## Gallus gallus Aladin WD repeat nucleoporin (AAAS)

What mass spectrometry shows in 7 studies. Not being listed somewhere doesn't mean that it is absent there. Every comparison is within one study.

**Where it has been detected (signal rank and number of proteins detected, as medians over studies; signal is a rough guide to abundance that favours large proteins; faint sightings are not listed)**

bursa of Fabricius (Gallus gallus with Reticuloendotheliosis virus)	no. 1600 of 5600 (1 study)
chondrogenic micromass culture	no. 1800 of 5900 (1 study)
midbrain	no. 2000 of 5800 (1 study)
DT40 cells	no. 2000 of 4100 (1 study)
brain	no. 3600 of 6300 (1 study)
liver	no. 3500 of 5300 (1 study)

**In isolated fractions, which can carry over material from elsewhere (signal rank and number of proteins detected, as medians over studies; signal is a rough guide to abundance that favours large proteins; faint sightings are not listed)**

DT40 cells, chromatin	no. 1400 of 5700 (1 study)

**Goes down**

chondrogenic micromass cultures from chicken embryonic limb bud chondroprogenitor cells | day 15 vs day 1 of chondrogenic culture | 2.1-fold (n=3)
chondrogenic micromass cultures from chicken embryonic limb bud chondroprogenitor cells | day 6 vs day 1 of chondrogenic culture | 1.6-fold (n=3)

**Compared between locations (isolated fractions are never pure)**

Gallus gallus embryo cells | migrasomes (collagen) vs cell body | 2.4-fold higher (n=3)
Gallus gallus embryo cells | migrasomes (trypsin) vs cell body | 2.4-fold higher (n=2)